Title: PRELP (LRRNT domain-containing protein) in Felis catus

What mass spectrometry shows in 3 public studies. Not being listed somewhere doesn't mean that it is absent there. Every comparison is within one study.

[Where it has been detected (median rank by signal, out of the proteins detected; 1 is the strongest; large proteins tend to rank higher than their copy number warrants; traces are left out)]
connective tissue | rank 5 of 1800 (1 study)
adipose tissue | rank 60 of 350 (1 study)
renal medulla | rank 370 of 2400 (1 study)
skeletal muscle | rank 380 of 2100 (1 study)
renal cortex | rank 550 of 2600 (1 study)
brain | rank 860 of 1300 (1 study)